Title: FLOT1 (Flotillin), Equus caballus [ENSECAP00000019710]

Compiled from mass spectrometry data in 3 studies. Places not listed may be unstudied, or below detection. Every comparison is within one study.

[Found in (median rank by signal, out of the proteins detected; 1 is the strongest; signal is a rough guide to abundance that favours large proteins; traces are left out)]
  left ventricle: rank 740 of 4500 (1 study)
  right ventricle: rank 830 of 4600 (1 study)
  left atrium: rank 870 of 4500 (1 study)
  right atrium: rank 1000 of 4800 (1 study)
  superficial digital flexor tendon: rank 1200 of 4600 (1 study)
  common digital extensor tendon: rank 1100 of 3800 (1 study)
  deep digital flexor tendon: rank 1200 of 3900 (1 study)
  myofibroblasts: rank 1200 of 3200 (1 study)